# Proteins in extracellular vesicles released by non-diabetic human retinal explants [1-213 of 1281]

Neural retinas from non-diabetic cadaver donors were cultured for five days in medium with exosome-depleted fetal bovine serum. Extracellular vesicles were then pelleted from the conditioned medium by ultracentrifugation and their proteins measured. Vesicles released by tissues carry cytoplasmic and membrane proteins from their cells of origin and are being studied as disease biomarkers.

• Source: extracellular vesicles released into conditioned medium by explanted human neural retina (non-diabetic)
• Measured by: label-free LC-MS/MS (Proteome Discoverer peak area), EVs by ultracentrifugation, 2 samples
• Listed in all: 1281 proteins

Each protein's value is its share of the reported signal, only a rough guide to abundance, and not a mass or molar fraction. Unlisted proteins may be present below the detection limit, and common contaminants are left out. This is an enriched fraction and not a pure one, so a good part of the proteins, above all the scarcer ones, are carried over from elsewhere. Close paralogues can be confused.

| symbol | description | share (%) | seen in |
| --- | --- | --- | --- |
| GAPDH | Glyceraldehyde-3-phosphate dehydrogenase | 6.1 | 2/2 |
| TUBA1A | Tubulin alpha-1A chain | 3.2 | 2/2 |
| PKM | Pyruvate kinase PKM | 2.6 | 2/2 |
| TUBA4A | Tubulin alpha-4A chain | 2.4 | 2/2 |
| HBG2 | Hemoglobin subunit gamma-2 | 2.4 | 1/2 |
| TUBA8 | Tubulin alpha-8 chain | 2.2 | 2/2 |
| PGK1 | Phosphoglycerate kinase 1 | 1.9 | 2/2 |
| H4C1 | Histone H4 | 1.8 | 2/2 |
| PKLR | Pyruvate kinase PKLR | 1.7 | 2/2 |
| H2AC4 | Histone H2A type 1-B/E | 1.7 | 2/2 |
| H2AC20 | Histone H2A type 2-C | 1.7 | 2/2 |
| HBA1 | Hemoglobin subunit alpha | 1.7 | 2/2 |
| TUBB | Tubulin beta chain | 1.7 | 2/2 |
| TUBB4B | Tubulin beta-4B chain | 1.7 | 2/2 |
| TUBB4A | Tubulin beta-4A chain | 1.7 | 2/2 |
| GNB1 | Guanine nucleotide-binding protein G(I)/G(S)/G(T) subunit beta-1 | 1.7 | 2/2 |
| HBB | Hemoglobin subunit beta | 1.6 | 2/2 |
| TUBB2B | Tubulin beta-2B chain | 1.6 | 2/2 |
| HBD | Hemoglobin subunit delta | 1.6 | 2/2 |
| H2AX | Histone H2AX | 1.4 | 2/2 |
| TUBB3 | Tubulin beta-3 chain | 1.4 | 2/2 |
| TUBB6 | Tubulin beta-6 chain | 1.3 | 2/2 |
| TUBB1 | Tubulin beta-1 chain | 1.3 | 2/2 |
| H2BC12 | Histone H2B type 1-K | 1.1 | 2/2 |
| H2AC21 | Histone H2A type 2-B | 1 | 2/2 |
| SAG | S-arrestin | 0.97 | 2/2 |
| H2BC26 | Histone H2B type 3-B | 0.96 | 2/2 |
| H2AZ1 | Histone H2A.Z | 0.83 | 2/2 |
| CKB | Creatine kinase B-type | 0.81 | 2/2 |
| TUBAL3 | Tubulin alpha chain-like 3 | 0.74 | 2/2 |
| ACTG1 | Actin, cytoplasmic 2 | 0.72 | 2/2 |
| ENO1 | Alpha-enolase | 0.72 | 2/2 |
| PGAM1 | Phosphoglycerate mutase 1 | 0.71 | 2/2 |
| GNB2 | Guanine nucleotide-binding protein G(I)/G(S)/G(T) subunit beta-2 | 0.7 | 2/2 |
| ALDOC | Fructose-bisphosphate aldolase C | 0.68 | 2/2 |
| ENO2 | Gamma-enolase | 0.67 | 2/2 |
| HSPA8 | Heat shock cognate 71 kDa protein | 0.62 | 2/2 |
| GNB3 | Guanine nucleotide-binding protein G(I)/G(S)/G(T) subunit beta-3 | 0.6 | 2/2 |
| DPYSL2 | Dihydropyrimidinase-related protein 2 | 0.59 | 2/2 |
| DPYSL3 | Dihydropyrimidinase-related protein 3 | 0.56 | 2/2 |
| GNB4 | Guanine nucleotide-binding protein subunit beta-4 | 0.54 | 2/2 |
| HSPA2 | Heat shock-related 70 kDa protein 2 | 0.54 | 2/2 |
| ENO3 | Beta-enolase | 0.54 | 2/2 |
| PGAM2 | Phosphoglycerate mutase 2 | 0.51 | 2/2 |
| ARR3 | Arrestin-C | 0.5 | 2/2 |
| H3-7 | Histone H3-7 | 0.39 | 2/2 |
| CRMP1 | Dihydropyrimidinase-related protein 1 | 0.38 | 2/2 |
| VTN | Vitronectin | 0.37 | 2/2 |
| HSPA5 | Endoplasmic reticulum chaperone BiP | 0.34 | 2/2 |
| GNAT1 | Guanine nucleotide-binding protein G(t) subunit alpha-1 | 0.34 | 2/2 |
| ALDOA | Fructose-bisphosphate aldolase A | 0.33 | 2/2 |
| ACTC1 | Actin, alpha cardiac muscle 1 | 0.33 | 2/2 |
| HSP90AA1 | Heat shock protein HSP 90-alpha | 0.32 | 2/2 |
| MIF | Macrophage migration inhibitory factor | 0.32 | 2/2 |
| HSPA1A | Heat shock 70 kDa protein 1A/1B | 0.31 | 2/2 |
| POTEE | POTE ankyrin domain family member E | 0.31 | 2/2 |
| PDC | Phosducin | 0.3 | 2/2 |
| ACTA2 | Actin, aortic smooth muscle | 0.29 | 2/2 |
| ARRB1 | Beta-arrestin-1 | 0.29 | 2/2 |
| HSP90AB1 | Heat shock protein HSP 90-beta | 0.28 | 2/2 |
| H3F3B | Histone H3.3 | 0.28 | 2/2 |
| CLTC | Clathrin heavy chain 1 | 0.26 | 2/2 |
| GSTP1 | Glutathione S-transferase P | 0.24 | 2/2 |
| APEX1 | DNA repair nuclease/redox regulator APEX1 | 0.23 | 2/2 |
| ESD | S-formylglutathione hydrolase | 0.23 | 2/2 |
| TRAP1 | Heat shock protein 75 kDa, mitochondrial | 0.23 | 2/2 |
| PYGB | Glycogen phosphorylase, brain form | 0.22 | 2/2 |
| TPI1 | Triosephosphate isomerase | 0.22 | 2/2 |
| POTEJ | POTE ankyrin domain family member J | 0.21 | 2/2 |
| CLU | Clusterin | 0.21 | 2/2 |
| GNAS | Guanine nucleotide-binding protein G(s) subunit alpha isoforms short | 0.2 | 2/2 |
| GNA13 | Guanine nucleotide-binding protein subunit alpha-13 | 0.2 | 2/2 |
| RPS27A | Ubiquitin-ribosomal protein eS31 fusion protein | 0.2 | 2/2 |
| UBA1 | Ubiquitin-like modifier-activating enzyme 1 | 0.2 | 2/2 |
| APOE | Apolipoprotein E | 0.2 | 2/2 |
| CLTCL1 | Clathrin heavy chain 2 | 0.19 | 2/2 |
| MAP1B | Microtubule-associated protein 1B | 0.19 | 2/2 |
| HSP90AB4P | Putative heat shock protein HSP 90-beta 4 | 0.18 | 2/2 |
| POTEKP | Putative beta-actin-like protein 3 | 0.18 | 2/2 |
| GNAT2 | Guanine nucleotide-binding protein G(t) subunit alpha-2 | 0.18 | 2/2 |
| RAN | GTP-binding nuclear protein Ran | 0.17 | 2/2 |
| RLBP1 | Retinaldehyde-binding protein 1 | 0.17 | 2/2 |
| ACTBL2 | Beta-actin-like protein 2 | 0.17 | 2/2 |
| AHCY | Adenosylhomocysteinase | 0.17 | 2/2 |
| CRYAA | Alpha-crystallin A chain | 0.16 | 2/2 |
| PRPF8 | Pre-mRNA-processing-splicing factor 8 | 0.16 | 2/2 |
| GC | Vitamin D-binding protein | 0.16 | 2/2 |
| YWHAH | 14-3-3 protein eta | 0.15 | 2/2 |
| GNAI1 | Guanine nucleotide-binding protein G(i) subunit alpha-1 | 0.15 | 2/2 |
| GNAI2 | Guanine nucleotide-binding protein G(i) subunit alpha-2 | 0.15 | 2/2 |
| RPSA | 40S ribosomal protein SA | 0.15 | 2/2 |
| ATP6V1A | V-type proton ATPase catalytic subunit A | 0.14 | 2/2 |
| ITIH2 | Inter-alpha (Globulin) inhibitor H2 | 0.14 | 2/2 |
| EEF1A1 | Elongation factor 1-alpha 1 | 0.14 | 2/2 |
| EEF1A2 | Elongation factor 1-alpha 2 | 0.14 | 2/2 |
| YWHAQ | 14-3-3 protein theta | 0.14 | 2/2 |
| STXBP1 | Syntaxin-binding protein 1 | 0.14 | 2/2 |
| CCT5 | T-complex protein 1 subunit epsilon | 0.13 | 2/2 |
| DHX9 | ATP-dependent RNA helicase A | 0.13 | 2/2 |
| TCP1 | T-complex protein 1 subunit alpha | 0.13 | 2/2 |
| CCT3 | T-complex protein 1 subunit gamma | 0.12 | 2/2 |
| LDHA | L-lactate dehydrogenase A chain | 0.12 | 2/2 |
| AKR1B1 | Aldo-keto reductase family 1 member B1 | 0.12 | 2/2 |
| HMGB1 | High mobility group protein B1 | 0.11 | 2/2 |
| UNC119B | Protein unc-119 homolog B | 0.11 | 2/2 |
| RTCB | RNA-splicing ligase RtcB homolog | 0.11 | 2/2 |
| PYGM | Glycogen phosphorylase, muscle form | 0.11 | 2/2 |
| PYGL | Glycogen phosphorylase, liver form | 0.11 | 2/2 |
| GNAO1 | Guanine nucleotide-binding protein G(o) subunit alpha | 0.11 | 2/2 |
| WDR1 | WD repeat-containing protein 1 | 0.11 | 2/2 |
| H1-2 | Histone H1.2 | 0.11 | 2/2 |
| DDX1 | ATP-dependent RNA helicase DDX1 | 0.11 | 2/2 |
| PPA1 | Inorganic pyrophosphatase | 0.1 | 2/2 |
| UNC119 | Protein unc-119 homolog A | 0.1 | 2/2 |
| HNRNPU | Heterogeneous nuclear ribonucleoprotein U | 0.1 | 2/2 |
| YWHAG | 14-3-3 protein gamma | 0.098 | 2/2 |
| PRPF19 | Pre-mRNA-processing factor 19 | 0.097 | 2/2 |
| YWHAZ | 14-3-3 protein zeta/delta | 0.096 | 2/2 |
| CRYM | Ketimine reductase mu-crystallin | 0.096 | 2/2 |
| TF | Serotransferrin | 0.096 | 2/2 |
| DPYSL4 | Dihydropyrimidinase-related protein 4 | 0.095 | 2/2 |
| DPYSL5 | Dihydropyrimidinase-related protein 5 | 0.095 | 2/2 |
| LYPLA1 | Acyl-protein thioesterase 1 | 0.093 | 2/2 |
| MACROH2A1 | Core histone macro-H2A.1 | 0.092 | 2/2 |
| CCT6A | T-complex protein 1 subunit zeta | 0.091 | 2/2 |
| EIF4A2 | Eukaryotic initiation factor 4A-II | 0.09 | 2/2 |
| H1-4 | Histone H1.4 | 0.089 | 2/2 |
| DDX39B | Spliceosome RNA helicase DDX39B | 0.088 | 2/2 |
| CCT2 | T-complex protein 1 subunit beta | 0.086 | 2/2 |
| YWHAB | 14-3-3 protein beta/alpha | 0.086 | 2/2 |
| EPB41L2 | Band 4.1-like protein 2 | 0.086 | 2/2 |
| CAND1 | Cullin-associated NEDD8-dissociated protein 1 | 0.085 | 2/2 |
| YWHAE | 14-3-3 protein epsilon | 0.085 | 2/2 |
| C3 | Complement C3 | 0.084 | 2/2 |
| SEPTIN7 | Septin-7 | 0.084 | 2/2 |
| HNRNPC | Heterogeneous nuclear ribonucleoproteins C1/C2 | 0.084 | 2/2 |
| PPIA | Peptidyl-prolyl cis-trans isomerase A | 0.083 | 2/2 |
| GDI1 | Rab GDP dissociation inhibitor alpha | 0.08 | 2/2 |
| NCL | Nucleolin | 0.079 | 2/2 |
| FLT1 | Vascular endothelial growth factor receptor 1 | 0.079 | 2/2 |
| HNRNPD | Heterogeneous nuclear ribonucleoprotein D0 | 0.078 | 2/2 |
| SNRNP200 | U5 small nuclear ribonucleoprotein 200 kDa helicase | 0.078 | 2/2 |
| CRYAB | Alpha-crystallin B chain | 0.077 | 2/2 |
| KHDRBS1 | KH domain-containing, RNA-binding, signal transduction-associated protein 1 | 0.077 | 2/2 |
| FAM169A | Soluble lamin-associated protein of 75 kDa | 0.076 | 2/2 |
| XRCC6 | X-ray repair cross-complementing protein 6 | 0.075 | 2/2 |
| RPL5 | Large ribosomal subunit protein uL18 | 0.075 | 2/2 |
| LDHB | L-lactate dehydrogenase B chain | 0.075 | 2/2 |
| RACK1 | Small ribosomal subunit protein RACK1 | 0.075 | 2/2 |
| ACTR1A | Alpha-centractin | 0.074 | 2/2 |
| GSTM2 | Glutathione S-transferase Mu 2 | 0.074 | 2/2 |
| EEF1G | Elongation factor 1-gamma | 0.074 | 2/2 |
| RPLP1 | Large ribosomal subunit protein P1 | 0.073 | 2/2 |
| ALDH9A1 | 4-trimethylaminobutyraldehyde dehydrogenase | 0.072 | 2/2 |
| CCT8 | T-complex protein 1 subunit theta | 0.072 | 2/2 |
| PRDX1 | Peroxiredoxin-1 | 0.072 | 2/2 |
| RCVRN | Recoverin | 0.072 | 2/2 |
| SRSF1 | Serine/arginine-rich splicing factor 1 | 0.071 | 2/2 |
| GPI | Glucose-6-phosphate isomerase | 0.07 | 2/2 |
| PRKDC | DNA-dependent protein kinase catalytic subunit | 0.07 | 2/2 |
| EIF4A1 | Eukaryotic initiation factor 4A-I | 0.07 | 2/2 |
| CCT4 | T-complex protein 1 subunit delta | 0.07 | 2/2 |
| DDX17 | Probable ATP-dependent RNA helicase DDX17 | 0.07 | 2/2 |
| GDI2 | Rab GDP dissociation inhibitor beta | 0.07 | 2/2 |
| HNRNPK | Heterogeneous nuclear ribonucleoprotein K | 0.069 | 2/2 |
| ARF1 | ADP-ribosylation factor 1 | 0.068 | 2/2 |
| VAT1L | Synaptic vesicle membrane protein VAT-1 homolog-like | 0.068 | 2/2 |
| ACTR1B | Beta-centractin | 0.067 | 2/2 |
| LANCL1 | Glutathione S-transferase LANCL1 | 0.067 | 2/2 |
| DNM1 | Dynamin-1 | 0.067 | 2/2 |
| AKR7A2 | Aflatoxin B1 aldehyde reductase member 2 | 0.066 | 2/2 |
| EEF2 | Elongation factor 2 | 0.066 | 2/2 |
| MAPK1 | Mitogen-activated protein kinase 1 | 0.065 | 2/2 |
| TALDO1 | Transaldolase | 0.064 | 2/2 |
| RPLP0 | Large ribosomal subunit protein uL10 | 0.063 | 2/2 |
| CAPZA2 | F-actin-capping protein subunit alpha-2 | 0.063 | 2/2 |
| DDX5 | Probable ATP-dependent RNA helicase DDX5 | 0.062 | 2/2 |
| QDPR | Dihydropteridine reductase | 0.062 | 2/2 |
| CKM | Creatine kinase M-type | 0.061 | 2/2 |
| CCT7 | T-complex protein 1 subunit eta | 0.061 | 2/2 |
| LGALSL | Galectin-related protein | 0.06 | 2/2 |
| RPL10A | Large ribosomal subunit protein uL1 | 0.059 | 2/2 |
| HNRNPH1 | Heterogeneous nuclear ribonucleoprotein H | 0.058 | 2/2 |
| ANP32A | Acidic leucine-rich nuclear phosphoprotein 32 family member A | 0.058 | 2/2 |
| GSTM3 | Glutathione S-transferase Mu 3 | 0.056 | 2/2 |
| SRSF7 | Serine/arginine-rich-splicing factor 7 | 0.056 | 2/2 |
| PPP2CA | Serine/threonine-protein phosphatase 2A catalytic subunit alpha isoform | 0.056 | 2/2 |
| CRABP1 | Cellular retinoic acid-binding protein 1 | 0.055 | 2/2 |
| RPS2 | Small ribosomal subunit protein uS5 | 0.055 | 2/2 |
| MAPK3 | Mitogen-activated protein kinase 3 | 0.055 | 2/2 |
| GUK1 | Guanylate kinase | 0.055 | 2/2 |
| VAMP3 | Vesicle-associated membrane protein 3 | 0.054 | 1/2 |
| RPS16 | Small ribosomal subunit protein uS9 | 0.053 | 2/2 |
| SSB | Lupus La protein | 0.052 | 2/2 |
| HNRNPR | Heterogeneous nuclear ribonucleoprotein R | 0.052 | 2/2 |
| PRKACB | cAMP-dependent protein kinase catalytic subunit beta | 0.051 | 2/2 |
| DNM2 | Dynamin-2 | 0.051 | 2/2 |
| SRI | Sorcin | 0.051 | 2/2 |
| P176120 | chimera_SIMON | 0.051 | 2/2 |
| SRSF3 | Serine/arginine-rich splicing factor 3 | 0.051 | 2/2 |
| RPL12 | Large ribosomal subunit protein uL11 | 0.051 | 2/2 |
| ATP6V1B2 | V-type proton ATPase subunit B, brain isoform | 0.051 | 2/2 |
| ATP6V1E1 | V-type proton ATPase subunit E 1 | 0.051 | 2/2 |
| PRDX2 | Peroxiredoxin-2 | 0.051 | 2/2 |
| XPO1 | Exportin-1 | 0.05 | 2/2 |
| EML2 | Echinoderm microtubule-associated protein-like 2 | 0.05 | 2/2 |
| SERPINC1 | Antithrombin-III | 0.05 | 2/2 |
| PGD | 6-phosphogluconate dehydrogenase, decarboxylating | 0.05 | 2/2 |
| HSPA4 | Heat shock 70 kDa protein 4 | 0.05 | 2/2 |
| MACROH2A2 | Core histone macro-H2A.2 | 0.05 | 2/2 |
| SEPT6 | Septin 6 | 0.049 | 2/2 |
| NUTF2 | Nuclear transport factor 2 | 0.049 | 2/2 |
| XRCC5 | X-ray repair cross-complementing protein 5 | 0.049 | 2/2 |

Besides glycolytic enzymes, tubulins and histones, the list holds photoreceptor phototransduction proteins such as S-arrestin, cone arrestin-C and several G-protein beta subunits, which points to photoreceptors as one source of the vesicles. Ultracentrifuge pellets from conditioned medium also collect soluble proteins and debris from dying cells. The hemoglobins, with the fetal gamma chain ranking above beta, likely come partly from the fetal bovine serum in the medium as well as from blood left in the explants.